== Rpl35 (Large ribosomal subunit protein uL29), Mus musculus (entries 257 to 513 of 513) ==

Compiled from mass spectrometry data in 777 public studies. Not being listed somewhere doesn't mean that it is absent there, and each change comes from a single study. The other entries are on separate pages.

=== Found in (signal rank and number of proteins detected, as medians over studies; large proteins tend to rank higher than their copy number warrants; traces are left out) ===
- late 2-cell embryo [rank 1400 of 5200 (2 studies, 910 to 1900)]
- cerebral cortex [rank 1300 of 4500 (11 studies, middle half 890 to 1700)]
- spleen T cells [rank 1200 of 3300 (1 study)]
- muscle [rank 1200 of 3500 (1 study)]
- saliva [rank 1100 of 2700 (1 study)]
- LLC cells [rank 1500 of 5500 (1 study)]
- NCU10K cells [rank 1300 of 3600 (1 study)]
- mixed forebrain culture [rank 1200 of 3300 (1 study)]
- striatum [rank 1600 of 5700 (7 studies, 320 to 4400)]
- blood myeloid cells [rank 1700 of 6000 (1 study)]
- triceps brachii muscle [rank 1000 of 2000 (1 study)]
- blood plasma [rank 1100 of 2400 (1 study)]
- cortical neurons (Mus musculus with West Nile virus) [rank 1600 of 4800 (1 study)]
- KPK cells [rank 1400 of 3700 (1 study)]
- hippocampus [rank 1500 of 4200 (33 studies, middle half 1200 to 1700)]
- monocytic MDSCs [rank 1000 of 1900 (1 study)]
- B16 cells [rank 1800 of 5600 (1 study)]
- cecal contents (microbial community with Mus musculus) [rank 1000 of 1800 (1 study)]
- cortico-hippocampal neurons [rank 1500 of 3800 (1 study)]
- synovial fluid [rank 1100 of 2000 (1 study)]
- muscle satellite cells [rank 1300 of 2700 (1 study)]
- cerebrospinal fluid [rank 1100 of 2000 (2 studies, 1000 to 1200)]
- heart infarct border zone [rank 1300 of 2900 (1 study)]
- lung neutrophils [rank 1600 of 4000 (2 studies, 1300 to 1900)]
- 1-cell embryo [rank 1000 of 1500 (1 study)]
- superior mesenteric artery [rank 1300 of 2400 (1 study)]
- cortex [rank 1700 of 4200 (1 study)]
- dentate gyrus granule cell layer [rank 1600 of 3700 (1 study)]
- pericytes [rank 1900 of 5000 (1 study)]
- embryo head [rank 2300 of 7400 (1 study)]
- forebrain [rank 1800 of 4700 (2 studies, 1300 to 2400)]
- MIN6 cells [rank 2000 of 5600 (2 studies, 750 to 3200)]
- AML cells [rank 2000 of 5600 (1 study)]
- flexor digitorum brevis muscle [rank 1100 of 1700 (1 study)]
- activated B cells [rank 2400 of 7800 (2 studies, 180 to 4700)]
- skin fibroblasts [rank 2100 of 5400 (1 study)]
- colon epithelium (Mus musculus with Citrobacter rodentium) [rank 2300 of 6300 (1 study)]
- ventral tegmental area [rank 1600 of 3200 (1 study)]
- medial prefrontal cortex [rank 1500 of 2400 (1 study)]
- peripheral nerve [rank 1600 of 2900 (1 study)]
- activated splenocytes [rank 2200 of 5000 (1 study)]
- sperm [rank 2200 of 4600 (2 studies, 2000 to 2300)]
- prefrontal cortex [rank 2400 of 5600 (4 studies, 1500 to 3200)]
- liver endothelial cells [rank 2100 of 4100 (1 study)]
- full-grown oocytes [rank 2000 of 3400 (1 study)]
- lung fibroblasts [rank 2900 of 7100 (1 study)]
- B16-F10 cells [rank 3000 of 7400 (1 study)]
- cortical thymic epithelial cells [rank 2000 of 2900 (1 study)]
- liver sinusoidal endothelial cells [rank 3100 of 6500 (1 study)]
- astrocytes [rank 3100 of 6800 (2 studies, 3000 to 3300)]
- diaphragm [rank 3000 of 6100 (1 study)]
- nucleus accumbens [rank 2800 of 5400 (1 study)]
- corpus callosum [rank 3000 of 5100 (2 studies, 2900 to 3000)]
- nucleus pulposus [rank 2800 of 4300 (1 study)]
- thalamus [rank 4400 of 8800 (1 study)]
- NSC-34 cells [rank 3800 of 6300 (1 study)]
- ML-1 cells [rank 4300 of 7000 (1 study)]
- N9 microglia [rank 4200 of 6300 (1 study)]
- cortical astrocytes [rank 4500 of 6500 (1 study)]

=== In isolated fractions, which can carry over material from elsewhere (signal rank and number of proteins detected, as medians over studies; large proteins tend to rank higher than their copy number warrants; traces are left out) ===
- Neuro-2a cells, soluble fraction [rank 17 of 1300 (1 study)]
- B16-F10 cells, protein aggregates [rank 26 of 1400 (1 study)]
- small intestinal epithelial cells, cytosol [rank 60 of 4900 (1 study)]
- stem cells, chromatin [rank 57 of 4300 (1 study)]
- C2C12 cells, cytoplasm [rank 74 of 6900 (1 study)]
- cortical neuron soma, soma [rank 78 of 5800 (1 study)]
- embryonic stem cells, acid-extracted histones [rank 38 of 1200 (1 study)]
- mesothelial cells, cytosol [rank 80 of 4200 (1 study)]
- pluripotent stem cells, chromatin [rank 100 of 5600 (1 study)]
- mesothelial cells, membranes [rank 150 of 6000 (1 study)]
- Engelbreth-Holm-Swarm sarcoma, extracellular matrix [rank 81 of 1600 (1 study)]
- brain microvessels, microvascular fragments [rank 190 of 9100 (1 study)]
- small intestinal epithelial cells, membranes [rank 170 of 6400 (1 study)]
- neocortex, polysomes [rank 95 of 2000 (1 study)]
- C2C12 cells, nucleus [rank 170 of 5800 (1 study)]
- bone marrow, cytoplasm [rank 200 of 7300 (1 study)]
- hepatic stellate cells, cytosol [rank 130 of 3100 (1 study)]
- neocortex, 80S ribosomes [rank 110 of 2200 (1 study)]
- GT1-7 cells, mitochondria [rank 180 of 3400 (1 study)]
- pachytene/diplotene/diakinesis spermatocytes, chromatin [rank 150 of 2000 (1 study)]
- tail tendon, high salt/SDS extract [rank 120 of 1100 (1 study)]
- embryonic tissues, ribosomes [rank 84 of 570 (1 study)]
- forebrain, ribosome-enriched fraction [rank 71 of 400 (1 study)]
- hepatic stellate cells, membranes [rank 230 of 3900 (1 study)]
- GT1-7 cells, light organelle pellet [rank 220 of 3500 (1 study)]
- kidney, ribosomes [rank 68 of 310 (1 study)]
- iKras PDAC cells, RNA-bound proteins (OOPS interface) [rank 200 of 2200 (1 study)]
- brain, ribosomes [rank 80 of 340 (1 study)]
- liver, ribosomes [rank 72 of 280 (1 study)]
- liver, nucleus [rank 230 of 2800 (1 study)]
- embryonic stem cells, chromatin [rank 270 of 3500 (4 studies, 55 to 360)]
- cortical neurons, membranes [rank 210 of 2100 (1 study)]
- inferior colliculus, synaptosome-enriched P2 fraction [rank 320 of 4700 (1 study)]
- J774 macrophages, light membranes [rank 270 of 3100 (1 study)]
- embryonic stem cells, nucleus [rank 370 of 5400 (2 studies, 150 to 580)]
- liver, membranes [rank 300 of 3500 (1 study)]
- heart, membranes [rank 270 of 2700 (1 study)]
- embryonic stem cells, ribosome-associated proteins [rank 140 of 730 (1 study)]
- brown adipocytes, mitochondria [rank 310 of 3200 (1 study)]
- tail tendon, soluble fraction [rank 280 of 2600 (1 study)]
- cancer-associated fibroblasts, culture medium [rank 330 of 3400 (1 study)]
- brain, nucleus [rank 320 of 3100 (1 study)]
- brain, pericentric heterochromatin [rank 310 of 2800 (1 study)]
- cerebral cortex, cytosol [rank 540 of 8200 (1 study)]
- embryonic stem cells, ribosome pellet [rank 170 of 730 (1 study)]
- embryonic stem cells, cytosol [rank 370 of 3300 (1 study)]
- liver, mitochondria [rank 310 of 2300 (4 studies, 160 to 460)]
- skeletal muscle, insoluble fraction [rank 270 of 1800 (1 study)]
- bone marrow neutrophils, neutrophil extracellular traps [rank 440 of 4600 (1 study)]
- testis, 80S ribosomes [rank 240 of 1400 (1 study)]
- liver, post-nuclear supernatant [rank 420 of 3800 (1 study)]
- embryonic stem cells, mitotic chromosomes [rank 390 of 3100 (1 study)]
- dental epithelium, nucleus [rank 320 of 2000 (1 study)]
- hippocampus, cytosol [rank 670 of 7800 (1 study)]
- liver, pericentric heterochromatin [rank 360 of 2100 (1 study)]
- Neuro-2a cells, insoluble fraction [rank 220 of 800 (1 study)]
- iKras PDAC cells, OOPS organic phase [rank 430 of 2600 (1 study)]
- frontal cortex, synaptosomes [rank 470 of 3000 (1 study)]
- E0771 LM2 cells, plasma membrane [rank 510 of 3300 (1 study)]
- MC3T3-E1 cells, matrix vesicles [rank 380 of 1600 (1 study)]
- forebrain excitatory neurons, nucleus [rank 440 of 2100 (1 study)]
- bone marrow, membranes [rank 890 of 8500 (1 study)]
- embryonic fibroblasts, chromatin gradient fraction 2 [rank 430 of 1900 (1 study)]
- heart, decellularized extracellular matrix [rank 500 of 2600 (1 study)]
- embryonic fibroblasts, membranes [rank 620 of 3700 (1 study)]
- hippocampus, synaptosomes [rank 950 of 8100 (1 study)]
- macrophages, ribosomes [rank 410 of 1400 (1 study)]
- liver, cytoplasm [rank 900 of 6600 (1 study)]
- hippocampus, soluble fraction [rank 430 of 1500 (1 study)]
- induced regulatory T cells, cell surface [rank 550 of 2400 (1 study)]
- embryonic fibroblasts, chromatin gradient fraction 4 [rank 500 of 1900 (1 study)]
- intestinal organoids, mitochondria [rank 640 of 2700 (1 study)]
- gonadal white adipocytes, culture medium [rank 1000 of 6900 (1 study)]
- cerebral cortex, synaptosomes [rank 1100 of 8100 (1 study)]
- heart left ventricle, soluble fraction [rank 940 of 5500 (1 study)]
- primary hepatocytes, culture medium [rank 680 of 2900 (1 study)]
- liver, nuclear extract [rank 1100 of 6500 (1 study)]
- bone marrow neutrophils, neutrophil extracellular traps (Mus musculus with SFTS virus) [rank 890 of 4200 (1 study)]
- brain, extracellular vesicles [rank 860 of 3700 (1 study)]
- T-cell blasts, T-cell immunological synaptosomes [rank 820 of 3300 (1 study)]
- T-cell blasts, exosomes [rank 810 of 3100 (1 study)]
- retina outer nuclear layer, outer nuclear layer [rank 880 of 3200 (1 study)]
- MH-S cells, extracellular vesicles [rank 1200 of 4300 (1 study)]
- epiblast stem cells, chromatin [rank 1100 of 4000 (1 study)]
- cortical neuron neurites, neurites [rank 1200 of 4500 (1 study)]
- pancreas, soluble fraction [rank 1200 of 4000 (1 study)]
- brown adipose tissue, mitochondria [rank 1200 of 4300 (1 study)]
- kidney, nuclear extract [rank 2000 of 7200 (1 study)]

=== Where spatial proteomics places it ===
- ribosome [kidney, liver, tibialis anterior muscle]

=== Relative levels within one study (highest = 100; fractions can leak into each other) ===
- right ventricle 100, left ventricle 80, left atrium 35, right atrium 28
- skeletal muscle 100, liver 75, spleen 62, heart 55, down to cerebellum 36
- liver 100, kidney 70, brain 30
- thymus 100, spleen 70, lung 33, kidney 27
- blastocyst 100, morula 42, 8-cell embryo 29, MII oocytes 21, down to late 2-cell embryo 13
- liver 100, kidney 52, brain 35
- bone marrow 100, spleen 82, liver 59, stomach 57, down to small intestine 9
- paw skin 100, dorsal root ganglion 51, dorsal spinal cord 27, sciatic nerve 12
- fractions of neural stem cells: cytosol 100, whole 43, nucleus 11
- fractions of 4T1 cells: 2800 g pellet 100, small extracellular vesicles 91, large extracellular vesicles 49, blebbisomes 7, down to motile vesicles 2

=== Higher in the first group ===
- mouse oocytes and preimplantation embryos | 8-cell embryo vs 4-cell embryo | 2-fold (n=3)
- aorta of Ldlr-deficient mice | high-fat diet vs regular chow diet, 3 months | 1.9-fold (n=4)
- aorta of Ldlr-deficient mice | high-fat diet vs regular chow diet, 6 months | 2.2-fold (n=4)
- primary B cells from mouse lymph nodes | activated vs naive | 5.4-fold (n=3)
- CD19+ B cells sorted from lymph nodes of adult C57BL/6 mice | LPS and IL-4 (24 h) vs naive | 3-fold (n=3)
- splenic CD23+ B cells from mice, purified and stimulated in vitro | TLR9 ligand added vs none, in wild-type B cells stimulated with anti-IgM and anti-CD40 | 1.3-fold (n=4)
- splenic CD23+ B cells from mice, purified and stimulated in vitro | TLR9 ligand added vs none, in Rock1 knockout B cells stimulated with anti-IgM and anti-CD40 | 1.4-fold (n=4)
- B cells purified from lymph nodes of adult C57BL/6 mice | anti-CD40 (40 h) vs naive | 2-fold (n=3)
- B cells purified from lymph nodes of adult C57BL/6 mice | anti-CD40 + IL-4 (40 h) vs naive | 3.3-fold (n=3)
- B cells purified from lymph nodes of adult C57BL/6 mice | anti-IgM (40 h) vs naive | 3.8-fold (n=3)
- B cells purified from lymph nodes of adult C57BL/6 mice | anti-IgM + anti-CD40 (40 h) vs naive | 3.4-fold (n=3); this study has 2 more such comparisons
- blastocysts from C57BL/6J female x PWK/PhJ male mice, cultured in vitro from 8-cell embryos vs full-grown oocytes of C57BL/6J female mice | blastocyst vs full-grown oocyte | 9.4-fold (n=2)
- single pre-implantation mouse embryos | mTOR inhibitor (2 days) vs normal E4.5 | 2.4-fold (n=5)
- naive CD4 T cells sorted from lymph nodes of mice | 24 h anti-CD3/CD28 activation vs resting, wild type | 1.9-fold (n=3)
- primary CD4+ T cells from mice transduced with an empty vector | CD3/CD28 activation for 24 h vs non-stimulated, empty vector | 1.7-fold (n=4)
- primary CD4+ T cells from mice transduced with an empty vector | CD3/CD28 activation for 48 h vs non-stimulated, empty vector | 2-fold (n=4)
- CD8+ T cells from wild-type mice | CD3/CD28 stimulation for 48 h vs not stimulated, Foxk1 knockout | 1.6-fold (n=4)
- cochleae of male BALB/c mice vs cochleae of adult male BALB/c mice | neonatal vs normal-hearing adult | quantified only in Neonate (n=3)
- ribosome-associated proteins enriched by RAPIDASH from mouse E14 embryonic stem cells vs ribosome-containing sucrose cushion pellet from mouse E14 embryonic stem cells | RAPIDASH eluate vs sucrose cushion pellet | 1.4-fold (n=3)
- epiblast-like cells differentiated for 48 h from mouse J1 embryonic stem cells vs naive mouse J1 embryonic stem cells cultured in 2i/LIF | epiblast-like cells (48 h differentiation) vs naive embryonic stem cells, both wild type | 1.5-fold (n=3)
- heart tissue of mice | heterozygous Chchd10 mutant knock-in vs wild type | 1.4-fold (n=4)
- immortalized mouse macrophages (wild type) | LPS (6 h) vs untreated | 2.4-fold (n=3)
- immortalized mouse macrophages (wild type) | LPS (24 h) vs untreated | 1.9-fold (n=3)
- immortalized mouse macrophages with CRISPR MARCKS knockout | LPS (6 h) vs untreated, in MARCKS knockout cells | 3.8-fold (n=3)
- immortalized mouse macrophages with CRISPR MARCKS knockout | LPS (24 h) vs untreated, in MARCKS knockout cells | 2.7-fold (n=3)
- intestinal epithelial cells isolated from the colon of mice | wild-type Citrobacter rodentium infection vs uninfected | 1.5-fold (n=2)
- kidney of male mice | ischemia-reperfusion injury vs sham, both on methionine-deprived diet | 1.5-fold (n=3)
- liver of mice | CDAHFD vs regular chow | 1.5-fold (n=6)
- liver of adult male C57BL/6J mice | high-fat diet vs normal chow diet | 1.7-fold (n=2)
- livers of adult female mice after 24 h fasting | hepatocyte Tsc1 knockout with RagA GTP vs wild type | 1.3-fold (n=4)
- cultured primary mouse mast cells | IgE and IL-33 vs untreated | 2.3-fold (n=4)
- cultured primary mouse mast cells | IL-4 and IL-33 vs untreated | 1.8-fold (n=4)
- cultured primary mouse mast cells | IgE, IL-4 and IL-33 vs untreated | 1.7-fold (n=4)
- naive CD4+ T cells purified from spleens of mice | 24 h activation with anti-CD3/CD28 vs resting, young mice | 2.2-fold (n=3)
- mouse NIH/3T3 fibroblasts | cycloheximide vs control | 1.9-fold (n=4)
- retina of mice | Ddx41 KI/KI knock-in vs wild type | 2.1-fold (n=3)
- sorted male germ cells from mouse testis | zygotene vs leptotene spermatocytes | 1.7-fold (n=3)
- subcutaneous white adipose tissue of male C57BL/6J mice | cold (5 °C) vs thermoneutral (30 °C), 3 weeks | 1.5-fold (n=5)
- tears of adult female mice | corneal abrasion (18 h) vs basal, in Pax6+/+ mice | 1.7-fold (n=5)

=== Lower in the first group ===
- conditioned medium of lethally irradiated mouse 3T3-J2 fibroblast feeder cells | low-quality vs standard-quality feeder layer, medium at 6 h | 2.5-fold (n=3)
- conditioned medium of lethally irradiated mouse 3T3-J2 fibroblast feeder cells | low-quality vs standard-quality feeder layer, medium at 16 h | 2-fold (n=3)
- primary B cells from mouse lymph nodes | MYCi361 vs untreated, both activated | 1.6-fold (n=3)
- membrane fraction of bone marrow cells from INR leukemic mice cultured ex vivo | methyl beta-cyclodextrin (6 h) vs vehicle | 1.8-fold (n=3)
- conditioned serum-free medium of differentiated C2C12 myotubes | insulin (10 nM, 6 h) vs untreated | 1.5-fold (n=5)
- chromatin purified by SPACE from 46C mouse embryonic stem cells | 2i + LIF medium vs serum + LIF medium | 1.9-fold (n=2)
- mouse HL-1 cardiomyocyte cells | hypoxia (10% O2) 24 h vs normoxia | 1.5-fold (n=3)
- neutrophils differentiated from mouse Hoxb8 cells for 4 days vs mouse Hoxb8 cell-derived progenitors, before differentiation | day 4 neutrophils vs day 0 progenitors, control cells | 2.6-fold (n=3)
- kidney of 21-month-old male C57BL/6J mice | young plasma sEV injection vs PBS injection | 1.3-fold (n=4)
- kidney of adult male C57Bl6 mice | 30% caloric restriction vs ad libitum feeding, both with vehicle | quantified only in ad libitum (n=5)
- mouse kidney medullary (KM) cells | ethanol vs untreated, in Bbs4 knockout cells | 1.6-fold (n=3)
- whole lenses of postnatal day 1 C57BL/6J mice | K6W-Ub transgenic vs wild type, at postnatal day 1 | 1.5-fold (n=3)
- cytoplasmic fraction of livers from 3-month-old C57BL/6 mice | hepatocyte-specific Atg7 knockout vs control | 1.7-fold
- liver of mice | high-fat diet vs normal chow diet | 1.7-fold (n=8)
- lung tissue of mice | bleomycin vs saline, in Vcan heterozygous mice | 4.3-fold (n=3)
- quiescent primary lung fibroblasts from mice, grown to confluence in culture | 32 °C vs 37 °C, both in 350 mOsm/l medium | 2-fold (n=2)
- matrix vesicles isolated from extracellular matrix of MC3T3-E1 mouse osteoblast cultures | day 21 vs day 7 of osteogenic differentiation | 2.5-fold (n=3)
- neocortex lysate of CD-1 mice | E15.5 vs E14 | 1.9-fold (n=3)
- sorted blood reticulocytes of mice | Maea conditional knockout vs wild type | 1.3-fold (n=3)
- superior mesenteric artery of 14-week-old mice | smooth muscle-specific LRP1 knockout vs wild type | quantified only in wild type (n=4)

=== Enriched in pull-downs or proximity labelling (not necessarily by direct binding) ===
- RNA-bound peptides from brain cells of 12-week-old wild-type and R6/2 Huntington's disease model mice | UV cross-linked vs non-cross-linked, wild type | 4.2-fold (n=5)
- RNA-bound peptides from brain cells of 12-week-old wild-type and R6/2 Huntington's disease model mice | UV cross-linked vs non-cross-linked, R6/2 model | 8.1-fold (n=5)
- anti-GFP pull-downs from mouse CAD cells | GFP-Eps8 pull-down vs GFP alone, both treated with 50 µM CK-666 for 1 h | quantified only in Eps8 CK-666 (n=5)
- anti-FLAG pull-downs from crude mitochondria of colon of 13-week-old mice | Tfam-FLAG vs wild-type anti-FLAG pull-down, high-salt buffer | quantified only in FLAG high salt (n=4)
- BioID streptavidin pull-downs from cultured mouse cortical neurons | MECP2 BioID pull-down vs luciferase BioID control | 2.1-fold (n=3)
- affinity pull-downs from cultured mouse cells | FUS pull-down vs control pull-down | 3.3-fold (n=4)
- streptavidin pull-downs of BirA*-fusion proximity labeling in mouse embryonic fibroblasts (MEFs) | BirA*-Roquin-1 pull-down vs BirA* alone | 7.4-fold (n=4)
- nuclear extracts of mouse embryonic stem cells incubated with beads | Klf2 pull-down vs control pull-down | 6.2-fold (n=2, technical repeats)
- EU-RNA click-chemistry pull-downs from mouse embryonic stem cells | EU-labelled vs no-EU control, 0 h of NANOG degradation | quantified only in EU 0 h (n=3)
- EU-RNA click-chemistry pull-downs from mouse embryonic stem cells | EU-labelled vs no-EU control, 2 h of NANOG degradation | quantified only in EU 2 h (n=3)
- EU-RNA click-chemistry pull-downs from mouse embryonic stem cells | EU-labelled vs no-EU control, 6 h of NANOG degradation | 3.8-fold (n=3)
- anti-FLAG pull-downs from mouse embryonic stem cells | GTF3C1 pull-down vs control pull-down | quantified only in GTF3C1 bait (n=3)
- anti-KLF5 and control IgG immunoprecipitations from mouse E14 embryonic stem cells | KLF5 antibody pull-down vs IgG control | 37-fold (n=3)
- GFP-Trap pull-downs from N-WASP CRISPR knockout mouse KPC pancreatic cancer cells stably expressing GFP or GFP-N-WASP | GFP-N-WASP pull-down vs GFP alone, both unstimulated for 15 min | 2.3-fold (n=3)
- GFP-Trap pull-downs from N-WASP CRISPR knockout mouse KPC pancreatic cancer cells stably expressing GFP or GFP-N-WASP | GFP-N-WASP pull-down vs GFP alone, both stimulated with LPA for 15 min | 2.5-fold (n=3)
- antibody-guided proximity-labeling pull-downs from mouse RAW264.7 macrophage cells | SSBP1 antibody vs PABPC1 antibody | 4.3-fold (n=3)
- streptavidin pull-downs of biotinylated proteins from mouse RAW264.7 macrophage cells expressing TurboID | TurboID-TTP pull-down vs TurboID alone, both after epoxomicin for 4 h | 2.9-fold (n=3)
- anti-KLF5 and control IgG immunoprecipitations from mouse trophoblast stem cells | KLF5 antibody pull-down vs IgG control | 10-fold (n=3)

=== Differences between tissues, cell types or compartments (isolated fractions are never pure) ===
- extracellular vesicles from mouse 4T1 breast cancer cells | MoVes vs small EVs | 45-fold lower (n=3)
- extracellular vesicles from mouse 4T1 breast cancer cells | MoVes vs large EVs | 31-fold lower (n=3)
- Mus musculus | brain capillary fraction vs whole brain lysate | 1.7-fold higher (n=4)
- Mus musculus | GFP-positive interneurons vs GFP-negative cells, both from sham mice | 2.7-fold higher (n=6)
- Mus musculus | dorsal spinal cord vs dorsal root ganglia | 1.8-fold lower (n=6)
- Mus musculus | heart vs skeletal muscle | 1.9-fold lower (n=4)
- Mus musculus | kidney vs brain | 2.3-fold higher (n=2)
- Mus musculus | kidney vs brain | 1.5-fold higher (n=2)
- Mus musculus nuclear extract | kidney vs liver, ZT4 | 2.2-fold lower (n=3)
- Mus musculus nuclear extract | kidney vs liver, ZT7 | 4.2-fold lower (n=3)
- Mus musculus | liver vs kidney | 1.4-fold higher (n=4)
- Mus musculus | liver vs brain | 3.3-fold higher (n=2)
- Mus musculus | liver vs brain | 2.8-fold higher (n=2)
- Mus musculus membranes | lung vs liver | 1.6-fold lower (n=3)
- Mus musculus nuclear extract | lung vs liver, ZT7 | 5-fold lower (n=3)
- Mus musculus nuclear extract | lung vs liver, ZT10 | 3.5-fold lower (n=3)
- mouse neural stem cells | nucleus vs whole cell input | 3.1-fold lower (n=4)
- mouse neural stem cells | nucleus vs cytosol | 7.5-fold lower (n=4)
- heart tissue of mice | right atrium vs right ventricle | 3.5-fold lower (n=3)
- Mus musculus T-cell blasts | TIS vs parental cell lysate | 2.4-fold lower (n=3)
- Mus musculus T-cell blasts | exosomes vs parental cell lysate | 2.4-fold lower (n=3)

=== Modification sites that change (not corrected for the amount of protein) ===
- S42 phosphorylation (Q6ZWV7): mouse Ba/F3 pro-B cells expressing JAK2 V617F | Ybx1 shRNA knockdown vs non-targeting shRNA | 2.1-fold lower (n=4)